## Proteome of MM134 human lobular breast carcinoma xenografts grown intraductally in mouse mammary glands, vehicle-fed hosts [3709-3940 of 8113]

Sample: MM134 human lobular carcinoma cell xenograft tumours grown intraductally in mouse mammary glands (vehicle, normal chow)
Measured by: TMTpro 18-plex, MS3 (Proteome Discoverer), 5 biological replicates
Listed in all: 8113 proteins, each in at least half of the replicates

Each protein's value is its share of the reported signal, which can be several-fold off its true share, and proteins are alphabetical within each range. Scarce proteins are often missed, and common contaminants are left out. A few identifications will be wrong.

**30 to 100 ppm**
Acot9 – Acyl-coenzyme A thioesterase 9, mitochondrial [Q9R0X4] from Mus musculus
Actr6 – Actin-related protein 6 [Q9D864] from Mus musculus
Acy3 – N-acyl-aromatic-L-amino acid amidohydrolase (carboxylate-forming) [Q91XE4] from Mus musculus
ADAM10 – Disintegrin and metalloproteinase domain-containing protein 10 [O14672] from Homo sapiens
Add1 – Alpha-adducin [Q9QYC0] from Mus musculus
Aldh1a1 – Aldehyde dehydrogenase 1A1 [P24549] from Mus musculus
Aldh3a2 – Aldehyde dehydrogenase family 3 member A2 [P47740] from Mus musculus
Ambp – Protein AMBP [Q07456] from Mus musculus
AMDHD2 – N-acetylglucosamine-6-phosphate deacetylase [Q9Y303] from Homo sapiens
APIP – Methylthioribulose-1-phosphate dehydratase [Q96GX9] from Homo sapiens
ARHGAP27 – Rho GTPase-activating protein 27 [Q6ZUM4] from Homo sapiens
Arhgef1 – Rho guanine nucleotide exchange factor 1 [Q61210] from Mus musculus
Arhgef7 – Rho guanine nucleotide exchange factor 7 [Q9ES28] from Mus musculus
ARMC8 – Armadillo repeat-containing protein 8 [Q8IUR7] from Homo sapiens
ARMCX1 – Armadillo repeat-containing X-linked protein 1 [Q9P291] from Homo sapiens
Atp1a1 – Sodium/potassium-transporting ATPase subunit alpha-1 [Q8VDN2] from Mus musculus
BLOC1S3 – Biogenesis of lysosome-related organelles complex 1 subunit 3 [Q6QNY0] from Homo sapiens
Blvra – Biliverdin reductase A [Q9CY64] from Mus musculus
BPGM – Bisphosphoglycerate mutase [P07738] from Homo sapiens
Bphl – Serine hydrolase BPHL [Q8R164] from Mus musculus
C11orf98 – Uncharacterized protein C11orf98 [E9PRG8] from Homo sapiens
C1s1 – Complement C1s-1 subcomponent [Q8CG14] from Mus musculus
CARM1 – Histone-arginine methyltransferase CARM1 [Q86X55] from Homo sapiens
CCND1 – G1/S-specific cyclin-D1 [P24385] from Homo sapiens
Cd93 – Complement component C1q receptor [O89103] from Mus musculus
Cdc26 – Anaphase-promoting complex subunit CDC26 [Q99JP4] from Mus musculus
CDC37L1 – Hsp90 co-chaperone Cdc37-like 1 [Q7L3B6] from Homo sapiens
CDKN2C – Cyclin-dependent kinase 4 inhibitor C [P42773] from Homo sapiens
CES1 – Liver carboxylesterase 1 [P23141] from Homo sapiens
CGGBP1 – CGG triplet repeat-binding protein 1 [Q9UFW8] from Homo sapiens
CHD8 – Chromodomain-helicase-DNA-binding protein 8 [Q9HCK8] from Homo sapiens
Chmp2a – Charged multivesicular body protein 2a [Q9DB34] from Mus musculus
CIB1 – Calcium and integrin-binding protein 1 [Q99828] from Homo sapiens
CLPTM1 – Putative lipid scramblase CLPTM1 [O96005] from Homo sapiens
CMSS1 – Protein CMSS1 [Q9BQ75] from Homo sapiens
CNOT10 – CCR4-NOT transcription complex subunit 10 [Q9H9A5] from Homo sapiens
COMMD7 – COMM domain-containing protein 7 [Q86VX2] from Homo sapiens
Cpn1 – Carboxypeptidase N catalytic chain [Q9JJN5] from Mus musculus
CPSF2 – Cleavage and polyadenylation specificity factor subunit 2 [Q9P2I0] from Homo sapiens
CRELD2 – Protein disulfide isomerase CRELD2 [Q6UXH1] from Homo sapiens
Ctps2 – CTP synthase 2 [P70303] from Mus musculus
DAP – Death-associated protein 1 [P51397] from Homo sapiens
Dars1 – Aspartate--tRNA ligase, cytoplasmic [Q922B2] from Mus musculus
Ddx39a – ATP-dependent RNA helicase DDX39A [Q8VDW0] from Mus musculus
DDX47 – Probable ATP-dependent RNA helicase DDX47 [Q9H0S4] from Homo sapiens
DDX59 – Probable ATP-dependent RNA helicase DDX59 [Q5T1V6] from Homo sapiens
DEPTOR – DEP domain-containing mTOR-interacting protein [Q8TB45] from Homo sapiens
DERA – Deoxyribose-phosphate aldolase [Q9Y315] from Homo sapiens
DIMT1 – Dimethyladenosine transferase [Q9UNQ2] from Homo sapiens
DIS3L2 – DIS3-like exonuclease 2 [Q8IYB7] from Homo sapiens
DNAJC21 – DnaJ homolog subfamily C member 21 [Q5F1R6] from Homo sapiens
DNMBP – Dynamin-binding protein [Q6XZF7] from Homo sapiens
DPH3 – Diphthamide biosynthesis protein 3 [Q96FX2] from Homo sapiens
DPP3 – Dipeptidyl peptidase 3 [Q9NY33] from Homo sapiens
Dpp4 – Dipeptidyl peptidase 4 [P28843] from Mus musculus
DR1 – Protein Dr1 [Q01658] from Homo sapiens
DYNC1I1 – Cytoplasmic dynein 1 intermediate chain 1 [O14576] from Homo sapiens
Dync1i2 – Cytoplasmic dynein 1 intermediate chain 2 [O88487] from Mus musculus
Dync1li2 – Cytoplasmic dynein 1 light intermediate chain 2 [Q6PDL0] from Mus musculus
EIF2D – Eukaryotic translation initiation factor 2D [P41214] from Homo sapiens
Eif3g – Eukaryotic translation initiation factor 3 subunit G [Q9Z1D1] from Mus musculus
EMC7 – Endoplasmic reticulum membrane protein complex subunit 7 [Q9NPA0] from Homo sapiens
ENOPH1 – Enolase-phosphatase E1 [Q9UHY7] from Homo sapiens
EPN1 – Epsin-1 [Q9Y6I3] from Homo sapiens
ERBB3 – Receptor tyrosine-protein kinase erbB-3 [P21860] from Homo sapiens
ERCC2 – General transcription and DNA repair factor IIH helicase subunit XPD [P18074] from Homo sapiens
Erlin2 – Erlin-2 [Q8BFZ9] from Mus musculus
ERO1A – ERO1-like protein alpha [Q96HE7] from Homo sapiens
ETHE1 – Persulfide dioxygenase ETHE1, mitochondrial [O95571] from Homo sapiens
Fah – Fumarylacetoacetase [P35505] from Mus musculus
Fam114a1 – Protein Noxp20 [Q9D281] from Mus musculus
Fam162a – Protein FAM162A [Q9D6U8] from Mus musculus
FBLN5 – Fibulin-5 [Q9UBX5] from Homo sapiens
Fkbp9 – Peptidyl-prolyl cis-trans isomerase FKBP9 [Q9Z247] from Mus musculus
FN1 – Fibronectin [P02751] from Homo sapiens
GALT – Galactose-1-phosphate uridylyltransferase [P07902] from Homo sapiens
GCLC – Glutamate--cysteine ligase catalytic subunit [P48506] from Homo sapiens
GGT7 – Glutathione hydrolase 7 [Q9UJ14] from Homo sapiens
GMPR2 – GMP reductase 2 [Q9P2T1] from Homo sapiens
Gng12 – Guanine nucleotide-binding protein G(I)/G(S)/G(O) subunit gamma-12 [Q9DAS9] from Mus musculus
GNG5B – Guanine nucleotide-binding protein G(I)/G(S)/G(O) subunit gamma-5B [A0A804HLA8] from Homo sapiens
GNS – N-acetylglucosamine-6-sulfatase [P15586] from Homo sapiens
GPALPP1 – GPALPP motifs-containing protein 1 [Q8IXQ4] from Homo sapiens
Gpld1 – Phosphatidylinositol-glycan-specific phospholipase D [O70362] from Mus musculus
Gss – Glutathione synthetase [P51855] from Mus musculus
Gstm1 – Glutathione S-transferase Mu 1 [P10649] from Mus musculus
HMOX2 – Heme oxygenase 2 [P30519] from Homo sapiens
HOMER3 – Homer protein homolog 3 [Q9NSC5] from Homo sapiens
HS1BP3 – HCLS1-binding protein 3 [Q53T59] from Homo sapiens
HSBP1 – Heat shock factor-binding protein 1 [O75506] from Homo sapiens
Hsp90b1 – Endoplasmin [P08113] from Mus musculus
HSPA9 – Stress-70 protein, mitochondrial [P38646] from Homo sapiens
Htatip2 – Protein HTATIP2 [Q9Z2G9] from Mus musculus
Ide – Insulin-degrading enzyme [Q9JHR7] from Mus musculus
IFI30 – Gamma-interferon-inducible lysosomal thiol reductase [P13284] from Homo sapiens
ING1 – Inhibitor of growth protein 1 [Q9UK53] from Homo sapiens
Itih5 – Inter-alpha-trypsin inhibitor heavy chain H5 [Q8BJD1] from Mus musculus
Kank2 – KN motif and ankyrin repeat domain-containing protein 2 [Q8BX02] from Mus musculus
Krt8 – Keratin, type II cytoskeletal 8 [P11679] from Mus musculus
Letm1 – Mitochondrial proton/calcium exchanger protein [Q9Z2I0] from Mus musculus
LRRC40 – Leucine-rich repeat-containing protein 40 [Q9H9A6] from Homo sapiens
LRWD1 – Leucine-rich repeat and WD repeat-containing protein 1 [Q9UFC0] from Homo sapiens
Ltf – Lactotransferrin [P08071] from Mus musculus
LUC7L3 – Luc7-like protein 3 [O95232] from Homo sapiens
Lztfl1 – Leucine zipper transcription factor-like protein 1 [Q9JHQ5] from Mus musculus
MAN1B1 – Endoplasmic reticulum mannosyl-oligosaccharide 1,2-alpha-mannosidase [Q9UKM7] from Homo sapiens
MAOB – Amine oxidase [flavin-containing] B [P27338] from Homo sapiens
MAPK3 – Mitogen-activated protein kinase 3 [P27361] from Homo sapiens
MDP1 – Magnesium-dependent phosphatase 1 [Q86V88] from Homo sapiens
Meaf6 – Chromatin modification-related protein MEAF6 [Q2VPQ9] from Mus musculus
MED16 – Mediator of RNA polymerase II transcription subunit 16 [Q9Y2X0] from Homo sapiens
MED6 – Mediator of RNA polymerase II transcription subunit 6 [O75586] from Homo sapiens
MRPL17 – Large ribosomal subunit protein bL17m [Q9NRX2] from Homo sapiens
MRPL41 – Large ribosomal subunit protein mL41 [Q8IXM3] from Homo sapiens
MTMR3 – Phosphatidylinositol-3,5-bisphosphate 3-phosphatase MTMR3 [Q13615] from Homo sapiens
MVD – Diphosphomevalonate decarboxylase [P53602] from Homo sapiens
MYO5C – Unconventional myosin-Vc [Q9NQX4] from Homo sapiens
Nanp – N-acylneuraminate-9-phosphatase [Q9CPT3] from Mus musculus
NBN – Nibrin [O60934] from Homo sapiens
Ndufa10 – NADH dehydrogenase [ubiquinone] 1 alpha subcomplex subunit 10, mitochondrial [Q99LC3] from Mus musculus
NDUFA6 – NADH dehydrogenase [ubiquinone] 1 alpha subcomplex subunit 6 [P56556] from Homo sapiens
Ndufa7 – NADH dehydrogenase [ubiquinone] 1 alpha subcomplex subunit 7 [Q9Z1P6] from Mus musculus
NECAP1 – Adaptin ear-binding coat-associated protein 1 [Q8NC96] from Homo sapiens
NME2 – Nucleoside diphosphate kinase B [P22392] from Homo sapiens
NME3 – Nucleoside diphosphate kinase 3 [Q13232] from Homo sapiens
NMRAL1 – NmrA-like family domain-containing protein 1 [Q9HBL8] from Homo sapiens
NOL11 – Nucleolar protein 11 [Q9H8H0] from Homo sapiens
NUDT2 – Bis(5'-nucleosyl)-tetraphosphatase [asymmetrical] [P50583] from Homo sapiens
OBSL1 – Obscurin-like protein 1 [O75147] from Homo sapiens
OCLN – Occludin [Q16625] from Homo sapiens
ORC4 – Origin recognition complex subunit 4 [O43929] from Homo sapiens
OSBPL9 – Oxysterol-binding protein-related protein 9 [Q96SU4] from Homo sapiens
PAK4 – Serine/threonine-protein kinase PAK 4 [O96013] from Homo sapiens
Palmd – Palmdelphin [Q9JHU2] from Mus musculus
PDCD11 – Protein RRP5 homolog [Q14690] from Homo sapiens
Pdcd5 – Programmed cell death protein 5 [P56812] from Mus musculus
Pdlim7 – PDZ and LIM domain protein 7 [Q3TJD7] from Mus musculus
PDS5B – Sister chromatid cohesion protein PDS5 homolog B [Q9NTI5] from Homo sapiens
PDZD11 – PDZ domain-containing protein 11 [Q5EBL8] from Homo sapiens
PES1 – Pescadillo homolog [O00541] from Homo sapiens
PEX7 – Peroxisomal targeting signal 2 receptor [O00628] from Homo sapiens
PHKB – Phosphorylase b kinase regulatory subunit beta [Q93100] from Homo sapiens
PKP4 – Plakophilin-4 [Q99569] from Homo sapiens
PLEK – Pleckstrin [P08567] from Homo sapiens
PLEKHA5 – Pleckstrin homology domain-containing family A member 5 [Q9HAU0] from Homo sapiens
PLRG1 – Pleiotropic regulator 1 [O43660] from Homo sapiens
POLR1E – DNA-directed RNA polymerase I subunit RPA49 [Q9GZS1] from Homo sapiens
POLR2L – DNA-directed RNA polymerases I, II, and III subunit RPABC5 [P62875] from Homo sapiens
POR – NADPH--cytochrome P450 reductase [P16435] from Homo sapiens
PPOX – Protoporphyrinogen oxidase [P50336] from Homo sapiens
PPP1R13L – RelA-associated inhibitor [Q8WUF5] from Homo sapiens
PRR12 – Proline-rich protein 12 [Q9ULL5] from Homo sapiens
Prxl2a – Peroxiredoxin-like 2A [Q9CYH2] from Mus musculus
PRXL2B – Prostamide/prostaglandin F synthase [Q8TBF2] from Homo sapiens
PSME3IP1 – PSME3-interacting protein [Q9GZU8] from Homo sapiens
Purb – Transcriptional regulator protein Pur-beta [O35295] from Mus musculus
RAB17 – Ras-related protein Rab-17 [Q9H0T7] from Homo sapiens
RAB33B – Ras-related protein Rab-33B [Q9H082] from Homo sapiens
RAB5IF – GEL complex subunit OPTI [Q9BUV8] from Homo sapiens
Ralb – Ras-related protein Ral-B [Q9JIW9] from Mus musculus
Raver1 – Ribonucleoprotein PTB-binding 1 [Q9CW46] from Mus musculus
RAVER2 – Ribonucleoprotein PTB-binding 2 [Q9HCJ3] from Homo sapiens
RBSN – Rabenosyn-5 [Q9H1K0] from Homo sapiens
Rcn2 – Reticulocalbin-2 [Q8BP92] from Mus musculus
RFC5 – Replication factor C subunit 5 [P40937] from Homo sapiens
RIF1 – Telomere-associated protein RIF1 [Q5UIP0] from Homo sapiens
RPL7L1 – Ribosomal protein uL30-like [Q6DKI1] from Homo sapiens
RREB1 – Ras-responsive element-binding protein 1 [Q92766] from Homo sapiens
RTCB – RNA-splicing ligase RtcB homolog [Q9Y3I0] from Homo sapiens
S100a11 – Protein S100-A11 [P50543] from Mus musculus
Sae1 – SUMO-activating enzyme subunit 1 [Q9R1T2] from Mus musculus
SARDH – Sarcosine dehydrogenase, mitochondrial [Q9UL12] from Homo sapiens
SBNO1 – Protein strawberry notch homolog 1 [A3KN83] from Homo sapiens
SCAMP3 – Secretory carrier-associated membrane protein 3 [O14828] from Homo sapiens
Selenop – Selenoprotein P [P70274] from Mus musculus
SEPHS1 – Selenide, water dikinase 1 [P49903] from Homo sapiens
Serpina7 – Thyroxine-binding globulin [P61939] from Mus musculus
SETDB1 – Histone-lysine N-methyltransferase SETDB1 [Q15047] from Homo sapiens
SFXN5 – Sideroflexin-5 [Q8TD22] from Homo sapiens
SLC25A40 – Mitochondrial glutathione transporter SLC25A40 [Q8TBP6] from Homo sapiens
SNAPIN – SNARE-associated protein Snapin [O95295] from Homo sapiens
SRBD1 – S1 RNA-binding domain-containing protein 1 [Q8N5C6] from Homo sapiens
Srl – Sarcalumenin [Q7TQ48] from Mus musculus
Srrm1 – Serine/arginine repetitive matrix protein 1 [Q52KI8] from Mus musculus
Srrt – Serrate RNA effector molecule homolog [Q99MR6] from Mus musculus
STAG1 – Cohesin subunit SA-1 [Q8WVM7] from Homo sapiens
STARD5 – StAR-related lipid transfer protein 5 [Q9NSY2] from Homo sapiens
Suclg1 – Succinate--CoA ligase [ADP/GDP-forming] subunit alpha, mitochondrial [Q9WUM5] from Mus musculus
Suds3 – Sin3 histone deacetylase corepressor complex component SDS3 [Q8BR65] from Mus musculus
SUGT1 – Protein SGT1 homolog [Q9Y2Z0] from Homo sapiens
SYTL4 – Synaptotagmin-like protein 4 [Q96C24] from Homo sapiens
TACC1 – Transforming acidic coiled-coil-containing protein 1 [O75410] from Homo sapiens
TAF10 – Transcription initiation factor TFIID subunit 10 [Q12962] from Homo sapiens
TARS1 – Threonine--tRNA ligase 1, cytoplasmic [P26639] from Homo sapiens
TBC1D5 – TBC1 domain family member 5 [Q92609] from Homo sapiens
THAP12 – 52 kDa repressor of the inhibitor of the protein kinase [O43422] from Homo sapiens
THOC1 – THO complex subunit 1 [Q96FV9] from Homo sapiens
Thrsp – Thyroid hormone-inducible hepatic protein [Q62264] from Mus musculus
TM9SF3 – Transmembrane 9 superfamily member 3 [Q9HD45] from Homo sapiens
TMCO1 – Calcium load-activated calcium channel [Q9UM00] from Homo sapiens
TMEM245 – Transmembrane protein 245 [Q9H330] from Homo sapiens
TOE1 – Target of EGR1 protein 1 [Q96GM8] from Homo sapiens
TOM1 – Target of Myb1 membrane trafficking protein [O60784] from Homo sapiens
Tpmt – Thiopurine S-methyltransferase [O55060] from Mus musculus
Tpp2 – Tripeptidyl-peptidase 2 [Q64514] from Mus musculus
TPX2 – Targeting protein for Xklp2 [Q9ULW0] from Homo sapiens
TRAPPC9 – Trafficking protein particle complex subunit 9 [Q96Q05] from Homo sapiens
TRIM24 – Transcription intermediary factor 1-alpha [O15164] from Homo sapiens
TRMT5 – tRNA (guanine(37)-N(1))-methyltransferase [Q32P41] from Homo sapiens
TRMT6 – tRNA (adenine(58)-N(1))-methyltransferase non-catalytic subunit TRM6 [Q9UJA5] from Homo sapiens
Tst – Thiosulfate sulfurtransferase [P52196] from Mus musculus
TTC38 – Tetratricopeptide repeat protein 38 [Q5R3I4] from Homo sapiens
TUBAL3 – Tubulin alpha chain-like 3 [A6NHL2] from Homo sapiens
TWF2 – Twinfilin-2 [Q6IBS0] from Homo sapiens
UBE2L6 – Ubiquitin/ISG15-conjugating enzyme E2 L6 [O14933] from Homo sapiens
Ube2q1 – Ubiquitin-conjugating enzyme E2 Q1 [Q7TSS2] from Mus musculus
Ube2z – Ubiquitin-conjugating enzyme E2 Z [Q3UE37] from Mus musculus
UBL4A – Ubiquitin-like protein 4A [P11441] from Homo sapiens
Uggt1 – UDP-glucose:glycoprotein glucosyltransferase 1 [Q6P5E4] from Mus musculus
Uqcrb – Cytochrome b-c1 complex subunit 7 [Q9D855] from Mus musculus
UQCRC1 – Cytochrome b-c1 complex subunit 1, mitochondrial [P31930] from Homo sapiens
USE1 – Vesicle transport protein USE1 [Q9NZ43] from Homo sapiens
Vcan – Versican core protein [Q62059] from Mus musculus
VPS36 – Vacuolar protein-sorting-associated protein 36 [Q86VN1] from Homo sapiens
VPS8 – Vacuolar protein sorting-associated protein 8 homolog [Q8N3P4] from Homo sapiens
VRK1 – Serine/threonine-protein kinase VRK1 [Q99986] from Homo sapiens
WASHC3 – WASH complex subunit 3 [Q9Y3C0] from Homo sapiens
WDR11 – WD repeat-containing protein 11 [Q9BZH6] from Homo sapiens
WDR75 – WD repeat-containing protein 75 [Q8IWA0] from Homo sapiens
WWOX – WW domain-containing oxidoreductase [Q9NZC7] from Homo sapiens
YIPF3 – Protein YIPF3 [Q9GZM5] from Homo sapiens
Zmpste24 – CAAX prenyl protease 1 homolog [Q80W54] from Mus musculus